Salmo salar LOC106609962, Plasma protease C1 inhibitor-like

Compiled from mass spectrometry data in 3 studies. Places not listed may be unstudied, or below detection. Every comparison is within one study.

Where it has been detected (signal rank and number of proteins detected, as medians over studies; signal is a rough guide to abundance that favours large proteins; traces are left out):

* blood plasma — #40 of 370 (1 study)
* blood serum — #59 of 440 (1 study)
* pituitary gland — #1600 of 9400 (1 study)
* medulla oblongata — #4700 of 9100 (1 study)
* telencephalon — #4900 of 9700 (1 study)
* cerebellum — #5400 of 9300 (1 study)
* optic tectum — #5700 of 9400 (1 study)